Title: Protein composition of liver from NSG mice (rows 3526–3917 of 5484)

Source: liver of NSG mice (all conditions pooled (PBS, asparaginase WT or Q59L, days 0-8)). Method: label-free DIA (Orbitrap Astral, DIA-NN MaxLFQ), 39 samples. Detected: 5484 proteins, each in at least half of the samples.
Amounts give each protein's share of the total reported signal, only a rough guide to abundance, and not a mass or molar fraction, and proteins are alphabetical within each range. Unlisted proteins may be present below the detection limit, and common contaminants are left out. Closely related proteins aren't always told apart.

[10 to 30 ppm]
- Abcb4 Phosphatidylcholine translocator ABCB4
- Add2 Beta-adducin
- Adgre5 Adhesion G protein-coupled receptor E5
- Afg2b ATPase family gene 2 protein homolog B
- Agk Acylglycerol kinase, mitochondrial
- Akr1c20 Akr1c20 protein
- Akt2 RAC-beta serine/threonine-protein kinase
- Alg2 Alpha-1,3/1,6-mannosyltransferase ALG2
- Alg5 Dolichyl-phosphate beta-glucosyltransferase
- Alkbh3 Alpha-ketoglutarate-dependent dioxygenase alkB homolog 3
- Als2 Alsin
- Angptl3 Angiopoietin-related protein 3
- Ankhd1 Ankyrin repeat and KH domain containing 1
- Anks1a Ankyrin repeat and SAM domain-containing protein 1A
- Ankzf1 tRNA endonuclease ANKZF1
- Antkmt Adenine nucleotide translocase lysine N-methyltransferase
- Apoc4 Apolipoprotein C-IV
- Apol9b Apolipoprotein L 9b
- Appl2 DCC-interacting protein 13-beta
- Arhgef11 Rho guanine nucleotide exchange factor 11
- Arhgef2 Rho guanine nucleotide exchange factor 2
- Arid1b AT-rich interactive domain-containing protein 1B
- Arl6ip4 ADP-ribosylation factor-like protein 6-interacting protein 4
- Arsk Arylsulfatase K
- Asz1 Ankyrin repeat, SAM and basic leucine zipper domain-containing protein 1
- Atg16l1 Autophagy-related protein 16-1
- Atg5 Autophagy protein 5
- Atl3 Atlastin-3
- Atp6v1c1 V-type proton ATPase subunit C 1
- Aup1 Lipid droplet-regulating VLDL assembly factor AUP1
- Bag4 BAG family molecular chaperone regulator 4
- Bche Cholinesterase
- Bckdk Branched-chain alpha-ketoacid dehydrogenase kinase
- Bcr Breakpoint cluster region protein
- Birc6 Dual E2 ubiquitin-conjugating enzyme/E3 ubiquitin-protein ligase BIRC6
- Bltp3b Bridge-like lipid transfer protein family member 3B
- Bmp2k BMP-2-inducible protein kinase
- Bola3 BolA-like protein 3
- Bop1 Ribosome biogenesis protein BOP1
- Brcc3 Lys-63-specific deubiquitinase BRCC36
- Brd3 Bromodomain-containing protein 3
- C1s1 Complement C1s-1 subcomponent
- Camk2d Calcium/calmodulin-dependent protein kinase type II subunit delta
- Carm1 Histone-arginine methyltransferase CARM1
- Carnmt1 Carnosine N-methyltransferase
- Cbx5 Chromobox protein homolog 5
- Cc2d1a Coiled-coil and C2 domain-containing protein 1A
- Ccdc127 Coiled-coil domain-containing protein 127
- Ccdc50 Coiled-coil domain-containing protein 50
- Ccdc51 Mitochondrial potassium channel
- Cd44 CD44 antigen
- Cdh1 Cadherin-1
- Cdh5 Cadherin-5
- Cdk5 Cyclin-dependent kinase 5
- Cep170b Centrosomal protein of 170 kDa protein B
- Cfd Complement factor D
- Champ1 Chromosome alignment-maintaining phosphoprotein 1
- Ciao3 Cytosolic iron-sulfur assembly component 3
- Ckap4 Cytoskeleton-associated protein 4
- Ckap5 Cytoskeleton-associated protein 5
- Clec4g C-type lectin domain family 4 member G
- Cmtr1 Cap-specific mRNA (nucleoside-2'-O-)-methyltransferase 1
- Cnn2 Calponin-2
- Cog2 Conserved oligomeric Golgi complex subunit 2
- Cog4 Conserved oligomeric Golgi complex subunit 4
- Col4a1 Collagen alpha-1(IV) chain
- Cpb2 Carboxypeptidase B2
- Cpeb2 Cytoplasmic polyadenylation element-binding protein 2
- Cpsf2 Cleavage and polyadenylation specificity factor subunit 2
- Crnkl1 Crooked neck-like protein 1
- Crocc Rootletin
- Cstf3 Cleavage stimulation factor subunit 3
- Ctbs Di-N-acetylchitobiase
- Cttnbp2nl CTTNBP2 N-terminal-like protein
- Cul4b Cullin-4B
- Cyp20a1 Cytochrome P450 20A1
- Cyp2b9 Cytochrome P450 2B9
- Cyp2u1 Cytochrome P450 2U1
- Cyp4a10 Cytochrome P450 4A10
- Cyp4f15 Cytochrome P450 CYP4F15
- Dars2 Aspartate--tRNA ligase, mitochondrial
- Dcaf8 DDB1- and CUL4-associated factor 8
- Dcp1a mRNA-decapping enzyme 1A
- Dctn4 Dynactin subunit 4
- Dcun1d1 DCN1-like protein 1
- Ddx18 ATP-dependent RNA helicase DDX18
- Ddx27 Probable ATP-dependent RNA helicase DDX27
- Dffa DNA fragmentation factor subunit alpha
- Dhodh Dihydroorotate dehydrogenase (quinone), mitochondrial
- Dhx38 Pre-mRNA-splicing factor ATP-dependent RNA helicase PRP16
- Diaph2 Protein diaphanous homolog 2
- Dido1 Death-inducer obliterator 1
- Dis3 Exosome complex exonuclease RRP44
- Dlgap4 Disks large-associated protein 4
- Dnajb6 DnaJ homolog subfamily B member 6
- Dnajc10 DnaJ homolog subfamily C member 10
- Dnajc13 DnaJ heat shock protein family (Hsp40) member C13
- Dnm3 Dynamin-3
- Dnph1 5-hydroxymethyl-dUMP N-hydrolase
- Dock1 Dedicator of cytokinesis protein 1
- Dtna Dystrobrevin alpha
- Dtnbp1 Dysbindin
- Dusp23 Dual specificity protein phosphatase 23
- Ebna1bp2 Probable rRNA-processing protein EBP2
- Eif2d Eukaryotic translation initiation factor 2D
- Eif4ebp2 Eukaryotic translation initiation factor 4E-binding protein 2
- Elp3 Elongator complex protein 3
- Engase Cytosolic endo-beta-N-acetylglucosaminidase
- Enpp5 Ectonucleotide pyrophosphatase/phosphodiesterase family member 5
- Epdr1 Mammalian ependymin-related protein 1
- Epg5 Ectopic P granules protein 5 homolog
- Epm2a Laforin
- Epn2 Epsin-2
- Erg28 Ergosterol biosynthetic protein 28 homolog
- Erlin1 Erlin-1
- Evi5 Ecotropic viral integration site 5 protein
- Evl Ena/VASP-like protein
- F13a1 Coagulation factor XIII A chain
- Fam210b Protein FAM210B, mitochondrial
- Fam91a1 Protein FAM91A1
- Farp2 FERM, ARHGEF and pleckstrin domain-containing protein 2
- Fbxo3 F-box only protein 3
- Fbxo7 F-box only protein 7
- Fcer1g High affinity immunoglobulin epsilon receptor subunit gamma
- Fdft1 Squalene synthase
- Fhod1 FH1/FH2 domain-containing protein 1
- Fmo2 Dimethylaniline monooxygenase [N-oxide-forming] 2
- Fmo4 Dimethylaniline monooxygenase [N-oxide-forming] 4
- Frg1 Protein FRG1
- Fuca1 Tissue alpha-L-fucosidase
- Fyb1 FYN-binding protein 1
- Gab1 GRB2-associated-binding protein 1
- Gatad2a Transcriptional repressor p66 alpha
- Gatm Glycine amidinotransferase, mitochondrial
- Ggt5 Glutathione hydrolase 5 proenzyme
- Gigyf1 GRB10-interacting GYF protein 1
- Gipc1 PDZ domain-containing protein GIPC1
- Gmds GDP-mannose 4,6 dehydratase
- Gng12 Guanine nucleotide-binding protein G(I)/G(S)/G(O) subunit gamma-12
- Golga1 Golgin subfamily A member 1
- Gosr1 Golgi SNAP receptor complex member 1
- Gp1ba Platelet glycoprotein Ib alpha chain
- Grb14 Growth factor receptor-bound protein 14
- Gsdme Gasdermin-E
- Gtf2b Transcription initiation factor IIB
- Gtf3c4 General transcription factor 3C polypeptide 4
- Guk1 Guanylate kinase
- Hax1 HCLS1-associated protein X-1
- Hgsnat Heparan-alpha-glucosaminide N-acetyltransferase
- Hip1r Huntingtin-interacting protein 1-related protein
- Hlcs Biotin--protein ligase
- Hnf1a Hepatocyte nuclear factor 1-alpha
- Homer1 Homer protein homolog 1
- Hook1 Protein Hook homolog 1
- Ifitm3 Interferon-induced transmembrane protein 3
- Il6st Interleukin-6 receptor subunit beta
- Ilvbl 2-hydroxyacyl-CoA lyase 2
- Immp2l Mitochondrial inner membrane protease subunit 2
- Inpp5d Phosphatidylinositol 3,4,5-trisphosphate 5-phosphatase 1
- Inppl1 Phosphatidylinositol 3,4,5-trisphosphate 5-phosphatase 2
- Iqsec1 IQ motif and SEC7 domain-containing protein 1
- Ivns1abp Influenza virus NS1A-binding protein homolog
- Kiaa1671 Uncharacterized protein KIAA1671
- Kif2a Kinesin-like protein KIF2A
- Lamb1 Laminin subunit beta-1
- Lats1 Serine/threonine-protein kinase LATS1
- Leo1 RNA polymerase-associated protein LEO1
- Limd1 LIM domain-containing protein 1
- Lrba Lipopolysaccharide-responsive and beige-like anchor protein
- Lrrc57 Leucine-rich repeat-containing protein 57
- Lyar Cell growth-regulating nucleolar protein
- Magi3 Membrane-associated guanylate kinase, WW and PDZ domain-containing protein 3
- Magt1 Dolichyl-diphosphooligosaccharide--protein glycosyltransferase subunit MAGT1
- Mapkapk2 MAP kinase-activated protein kinase 2
- Marchf5 E3 ubiquitin-protein ligase MARCHF5
- Mark3 MAP/microtubule affinity-regulating kinase 3
- Mboat7 Membrane-bound acylglycerophosphatidylinositol O-acyltransferase MBOAT7
- Mcrip2 MAPK regulated corepressor interacting protein 2
- Mdn1 Midasin
- Mfn2 Mitofusin-2
- Mib1 E3 ubiquitin-protein ligase MIB1
- Miga2 Mitoguardin 2
- Mrpl2 Large ribosomal subunit protein uL2m
- Mrpl34 Large ribosomal subunit protein bL34m
- Mrps11 Small ribosomal subunit protein uS11m
- Mtco1 Cytochrome c oxidase subunit 1
- Mtm1 Myotubularin
- Mtmr10 Myotubularin-related protein 10
- Mtr Methionine synthase
- Myh10 Myosin-10
- Myo9b Unconventional myosin-IXb
- Naa25 N-alpha-acetyltransferase 25, NatB auxiliary subunit
- Naa38 N-alpha-acetyltransferase 38, NatC auxiliary subunit
- Naaa N-acylethanolamine-hydrolyzing acid amidase
- Nae1 NEDD8-activating enzyme E1 regulatory subunit
- Ncald Neurocalcin-delta
- Ncbp3 Nuclear cap-binding protein subunit 3
- Ncoa2 Nuclear receptor coactivator 2
- Ncoa5 Nuclear receptor coactivator 5
- Ncor1 Nuclear receptor corepressor 1
- Ndel1 Nuclear distribution protein nudE-like 1
- Nek7 Serine/threonine-protein kinase Nek7
- Nfix Nuclear factor 1 X-type
- Nfxl1 Nuclear transcription factor, X-box binding-like 1
- Nfyc Nuclear transcription factor Y subunit gamma
- Ngef Ephexin-1
- Ngly1 Peptide-N(4)-(N-acetyl-beta-glucosaminyl)asparagine amidase
- Niban1 Protein Niban 1
- Nme3 Nucleoside diphosphate kinase 3
- Nop16 Nucleolar protein 16
- Npc1 NPC intracellular cholesterol transporter 1
- Nqo1 NAD(P)H dehydrogenase [quinone] 1
- Nrf1 Nuclear respiratory factor 1
- Nt5c2 Cytosolic purine 5'-nucleotidase
- Nt5e 5'-nucleotidase
- Nup133 Nuclear pore complex protein Nup133
- Nup210 Nuclear pore membrane glycoprotein 210
- Nxf1 Nuclear RNA export factor 1
- Odr4 Protein odr-4 homolog
- Oma1 Metalloendopeptidase OMA1, mitochondrial
- Optn Optineurin
- Osgep tRNA N6-adenosine threonylcarbamoyltransferase
- Paip1 Polyadenylate-binding protein-interacting protein 1
- Pals1 Protein PALS1
- Papola Poly(A) polymerase alpha
- Parp4 Protein mono-ADP-ribosyltransferase PARP4
- Patj InaD-like protein
- Pcna Proliferating cell nuclear antigen
- Pdcl Phosducin-like protein
- Pdlim4 PDZ and LIM domain protein 4
- Pds5a Sister chromatid cohesion protein PDS5 homolog A
- Pdzd11 PDZ domain-containing protein 11
- Phc2 Polyhomeotic-like protein 2
- Phf3 PHD finger protein 3
- Phkg2 Phosphorylase b kinase gamma catalytic chain, liver/testis isoform
- Pi4k2a Phosphatidylinositol 4-kinase type 2-alpha
- Pid1 PTB-containing, cubilin and LRP1-interacting protein
- Pip4k2c Phosphatidylinositol 5-phosphate 4-kinase type-2 gamma
- Pja1 E3 ubiquitin-protein ligase Praja-1
- Pkd2 Polycystin-2
- Pkp4 Plakophilin-4
- Pla2g12b Group XIIB secretory phospholipase A2-like protein
- Plcg1 1-phosphatidylinositol 4,5-bisphosphate phosphodiesterase gamma-1
- Plekha7 Pleckstrin homology domain-containing family A member 7
- Plekhf2 Pleckstrin homology domain-containing family F member 2
- Plxnc1 Plexin-C1
- Poglut3 Protein O-glucosyltransferase 3
- Polr1d DNA-directed RNA polymerases I and III subunit RPAC2
- Polr2c DNA-directed RNA polymerase II subunit RPB3
- Ppil2 RING-type E3 ubiquitin-protein ligase PPIL2
- Ppp1r21 Protein phosphatase 1 regulatory subunit 21
- Ppp1r9b Neurabin-2
- Ppp4r2 Serine/threonine-protein phosphatase 4 regulatory subunit 2
- Ppp4r3a Serine/threonine-protein phosphatase 4 regulatory subunit 3A
- Ppp6c Serine/threonine-protein phosphatase 6 catalytic subunit
- Prcp Lysosomal Pro-X carboxypeptidase
- Prkag2 5'-AMP-activated protein kinase subunit gamma-2
- Proser2 Proline and serine-rich protein 2
- Prpf31 U4/U6 small nuclear ribonucleoprotein Prp31
- Prps1 Ribose-phosphate pyrophosphokinase 1
- Prrc2b Protein PRRC2B
- Ptgfrn Prostaglandin F2 receptor negative regulator
- Ptgr1 Prostaglandin reductase 1
- Ptk2b Protein-tyrosine kinase 2-beta
- Ptpn23 Tyrosine-protein phosphatase non-receptor type 23
- Ptprd Receptor-type tyrosine-protein phosphatase delta
- Q8C3W1 Uncharacterized protein C1orf198 homolog
- Q9D937 Uncharacterized protein C11orf98 homolog
- Qrsl1 Glutamyl-tRNA(Gln) amidotransferase subunit A, mitochondrial
- Rab3gap2 Rab3 GTPase-activating protein non-catalytic subunit
- Rabl6 Rab-like protein 6
- Rap1a Ras-related protein Rap-1A
- Rapgef4 Rap guanine nucleotide exchange factor 4
- Rbbp5 Retinoblastoma-binding protein 5
- Rbsn Rabenosyn-5
- Rdh13 Retinol dehydrogenase 13
- Rdh16 Retinol dehydrogenase 16
- Reep3 Receptor expression-enhancing protein 3
- Relch RAB11-binding protein RELCH
- Retreg3 Reticulophagy regulator 3
- Rin3 Ras and Rab interactor 3
- Rnf20 E3 ubiquitin-protein ligase BRE1A
- Rngtt mRNA-capping enzyme
- Rpa1 Replication protein A 70 kDa DNA-binding subunit
- Rpa3 Replication protein A 14 kDa subunit
- Rpe Ribulose-phosphate 3-epimerase
- Rpf1 Ribosome production factor 1
- Rpusd3 Mitochondrial mRNA pseudouridine synthase Rpusd3
- RtcA RNA 3'-terminal phosphate cyclase
- Rusf1 RUS family member 1
- Saa2 Serum amyloid A-2 protein
- Sbno1 Protein strawberry notch homolog 1
- Scaf1 Splicing factor, arginine/serine-rich 19
- Scfd2 Sec1 family domain-containing protein 2
- Sde2 Splicing regulator SDE2
- Selenos Selenoprotein S
- Sema4g Semaphorin-4G
- Septin2 Septin-2
- Serpina11 Serpin A11
- Serpinb1a Leukocyte elastase inhibitor A
- Serpinb9 Leukocyte elastase inhibitor
- Sipa1 Signal-induced proliferation-associated protein 1
- Skap2 Src kinase-associated phosphoprotein 2
- Slc12a7 Solute carrier family 12 member 7
- Slc27a4 Long-chain fatty acid transport protein 4
- Slc30a7 Zinc transporter 7
- Slc4a1ap Solute carrier family 4 (anion exchanger), member 1, adaptor protein
- Slco2b1 Solute carrier organic anion transporter family member 2B1
- Smcr8 Guanine nucleotide exchange protein SMCR8
- Snca Alpha-synuclein
- Sos1 Son of sevenless homolog 1
- Sowahc Ankyrin repeat domain-containing protein SOWAHC
- Sphk2 Sphingosine kinase 2
- Sppl2a Signal peptide peptidase-like 2A
- Sqle Squalene monooxygenase
- Stat5b Signal transducer and activator of transcription 5B
- Stim2 Stromal interaction molecule 2
- Stk38 Serine/threonine-protein kinase 38
- Strbp Spermatid perinuclear RNA-binding protein
- Strip1 Striatin-interacting protein 1
- Strn Striatin
- Strn4 Striatin-4
- Stx4 Syntaxin-4
- Sugct Succinyl-CoA:glutarate CoA-transferase
- Supt6h Transcription elongation factor SPT6
- Syf2 Pre-mRNA-splicing factor SYF2
- Synpo2 Synaptopodin-2
- Synrg Synergin gamma
- Tap1 Antigen peptide transporter 1
- Tap2 Antigen peptide transporter 2
- Tars3 Threonine--tRNA ligase 2, cytoplasmic
- Tax1bp1 Tax1-binding protein 1 homolog
- Tbc1d10a TBC1 domain family member 10A
- Tbcc Tubulin-specific chaperone C
- Tdrd3 Tudor domain-containing protein 3
- Tdrd7 Tudor domain-containing protein 7
- Tgoln2 Trans-Golgi network integral membrane protein 2
- Thoc3 THO complex subunit 3
- Thrsp Thyroid hormone-inducible hepatic protein
- Thumpd3 tRNA (guanine(6)-N(2))-methyltransferase THUMP3
- Tifa TRAF-interacting protein with FHA domain-containing protein A
- Tlcd4 TLC domain-containing protein 4
- Tmcc1 Transmembrane and coiled-coil domains protein 1
- Tmcc3 Transmembrane and coiled-coil domain protein 3
- Tmem120a Transmembrane protein 120A
- Tmx4 Thioredoxin-related transmembrane protein 4
- Tnc Tenascin
- Tomm34 Mitochondrial import receptor subunit TOM34
- Tor2a Torsin-2A
- Trappc11 Trafficking protein particle complex subunit 11
- Trappc12 Trafficking protein particle complex subunit 12
- Trappc5 Trafficking protein particle complex subunit 5
- Trim14 Tripartite motif-containing protein 14
- Trip4 Activating signal cointegrator 1
- Trmu Mitochondrial tRNA-specific 2-thiouridylase 1
- Tubgcp6 Gamma-tubulin complex component 6
- Txnrd2 Thioredoxin reductase 2, mitochondrial
- Tysnd1 Peroxisomal leader peptide-processing protease
- Uba3 NEDD8-activating enzyme E1 catalytic subunit
- Ube2o (E3-independent) E2 ubiquitin-conjugating enzyme UBE2O
- Ube2q1 Ubiquitin-conjugating enzyme E2 Q1
- Ubl4a Ubiquitin-like protein 4A
- Ublcp1 Ubiquitin-like domain-containing CTD phosphatase 1
- Upf3b UPF3 regulator of nonsense transcripts homolog B (yeast)
- Uqcc1 Ubiquinol-cytochrome c reductase complex assembly factor 1
- Usp16 Ubiquitin carboxyl-terminal hydrolase 16
- Usp19 Ubiquitin carboxyl-terminal hydrolase 19
- Vamp7 Vesicle-associated membrane protein 7
- Vma22 Vacuolar ATPase assembly protein VMA22
- Vps11 Vacuolar protein sorting-associated protein 11 homolog
- Vps13d Vacuolar protein sorting 13D
- Vps33a Vacuolar protein sorting-associated protein 33A
- Vps45 Vacuolar protein sorting-associated protein 45
- Vwf von Willebrand factor
- Wdr11 WD repeat-containing protein 11
- Wdr13 WD repeat-containing protein 13
- Wdr33 pre-mRNA 3' end processing protein WDR33
- Wdr55 WD repeat-containing protein 55
- Wdr82 WD repeat-containing protein 82
- Wipf1 WAS/WASL-interacting protein family member 1
- Wrnip1 ATPase WRNIP1
- Xaf1 XIAP-associated factor 1
- Xpo1 Exportin-1
- Xpot Exportin-T
- Xrn1 5'-3' exoribonuclease 1
- Ythdf2 YTH domain-containing family protein 2
- Zcchc24 Zinc finger CCHC domain-containing protein 24
- Zfand1 AN1-type zinc finger protein 1
- Zfp36l1 mRNA decay activator protein ZFP36L1
- Znf598 E3 ubiquitin-protein ligase ZNF598
- Znrf2 E3 ubiquitin-protein ligase ZNRF2
- Zzef1 Zinc finger ZZ-type and EF-hand domain-containing protein 1